## sad – Succinate semialdehyde dehydrogenase [NAD(P)+] Sad in Escherichia coli

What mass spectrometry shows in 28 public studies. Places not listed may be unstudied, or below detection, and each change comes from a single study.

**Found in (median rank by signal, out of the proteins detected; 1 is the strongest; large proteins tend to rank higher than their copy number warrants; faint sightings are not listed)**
- cultured cells; rank 1100 of 2100 (24 studies, middle half 840 to 1200)
- cultured cells (Escherichia coli with Escherichia virus T7); rank 1500 of 2700 (1 study)
- biofilm; rank 1600 of 2400 (1 study)
- SNU-C5 cells (Homo sapiens with Escherichia coli); rank 6300 of 9100 (1 study)

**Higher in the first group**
- hfq deletion vs wild type, in Escherichia coli K-12 MG1655 cells grown in Gutnick minimal medium and nitrogen-starved for 24 h: 1.4× (n=3)
- nitroxoline-resistant mutant M1 vs wild type, in Escherichia coli ATCC 25922 grown to early stationary phase in Mueller-Hinton broth: 3.6× (n=4)
- Resc4 expression vs natural metC expression, in soluble fraction of E. coli delta metC cells grown in minimal medium to stationary phase: 2.1× (n=3)
- EPEC-1 TirAA infection (2 h) vs uninfected, in human SNU-C5 colorectal cancer cells: 40× (n=2)

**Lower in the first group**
- aerobic vs anaerobic growth, wild type, in uropathogenic Escherichia coli CFT073 cells grown in MOPS glucose minimal medium: 1.5× (n=3)
- aerobic vs anaerobic growth, wild type, in Escherichia coli K-12 MG1655 cells grown in MOPS glucose minimal medium: 1.9× (n=3)
- sdsR deletion vs wild type, in Escherichia coli K-12 MG1655 cells grown in Gutnick minimal medium and nitrogen-starved for 24 h: 1.4× (n=3)
- nitroxoline-resistant mutant M7 vs wild type, in Escherichia coli ATCC 25922 grown to early stationary phase in Mueller-Hinton broth: 2.2× (n=4)
- nitroxoline-resistant mutant M10 vs wild type, in Escherichia coli ATCC 25922 grown to early stationary phase in Mueller-Hinton broth: 3.5× (n=4)
- 5x rnpA49 amplification vs rnpA49 parent, both at 30 C, in Escherichia coli K-12 MG1655 cultures: 2× (n=2)
- 5x rnpA49 amplification vs rnpA49 parent, both at 40 C, in Escherichia coli K-12 MG1655 cultures: 1.7× (n=2)
- corramycin (0.125x MIC) vs DMSO, in Escherichia coli ATCC 25922 cells grown in LB to early stationary phase: 3.5× (n=4)